# HAM1, Inosine triphosphate pyrophosphatase, Saccharomyces cerevisiae [P47119]

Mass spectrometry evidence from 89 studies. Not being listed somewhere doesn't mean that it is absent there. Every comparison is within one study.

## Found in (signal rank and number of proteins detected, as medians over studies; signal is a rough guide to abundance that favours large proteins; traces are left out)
• cultured cells: rank 790 of 3000 (84 studies, middle half 590 to 1000)
• colonies: rank 900 of 2500 (1 study)
• meiotic cells: rank 1400 of 2600 (1 study)

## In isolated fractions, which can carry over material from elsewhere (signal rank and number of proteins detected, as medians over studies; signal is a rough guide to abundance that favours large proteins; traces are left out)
• cultured cells, soluble fraction: rank 450 of 2700 (2 studies, 410 to 500)
• cultured cells, cytosol: rank 640 of 2600 (1 study)
• cultured cells, insoluble fraction: rank 780 of 3300 (1 study)

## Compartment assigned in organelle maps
• cytosol: yeast cells

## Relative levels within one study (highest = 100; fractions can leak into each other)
• fractions of cultured cells: whole 100, crude membranes 10, carbonate-washed membranes 4, ER membranes, Rtn1 immunoisolation 3
• fractions of cultured cells: 50 kDa filter retentate 100, 30 kDa filter retentate 94, 100 kDa filter retentate 38
• fractions of cultured cells: cytosol 100, 3,000 g pellet 24, 1,000 g pellet 21, 6,000 g pellet 18, down to 78,000 g pellet 1

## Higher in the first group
• Saccharomyces cerevisiae chemostat cultures at dilution rate 0.2 per hour; nitrogen limitation (C/N 30) vs carbon limitation: 1.8x (n=2)
• Saccharomyces cerevisiae chemostat cultures at dilution rate 0.2 per hour; nitrogen limitation (C/N 50) vs carbon limitation: 2.4x (n=2)
• Saccharomyces cerevisiae chemostat cultures at dilution rate 0.2 per hour; nitrogen limitation (C/N 115) vs carbon limitation: 2.3x (n=2)
• BY4741 yeast cells; NatA catalytic subunit (naa10) knockout vs wild type, both in synthetic complete medium at 30 °C: 2.2x (n=4)
• BY4741 yeast cells; NatA knockout vs wild type, both grown on glycerol: 2.8x (n=3)
• Saccharomyces cerevisiae cells; Hsf1 depletion with Msn2/Msn4 deletion vs wild type, at 37 °C for 60 min: 17x (n=3)
• Saccharomyces cerevisiae anchor-away strain cells; 42 °C for 30 min vs 25 °C, control strain: 1.6x (n=3)
• clarified lysate of Saccharomyces cerevisiae BY4742 cells from log-phase culture; desiccated and rehydrated soluble fraction vs total lysate: 2x (n=3)
• haploid Saccharomyces cerevisiae cells grown in SCD medium; prior heat shock vs no heat shock, 1 h glucose starvation: 1.6x (n=4)

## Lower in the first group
• soluble fraction of Saccharomyces cerevisiae cultures; 37 °C for 30 min then recovery at 25 °C vs 25 °C: 1.6x (n=3)
• Saccharomyces cerevisiae cells; ethanol vs glucose as carbon source, wild type: 2.3x (n=4)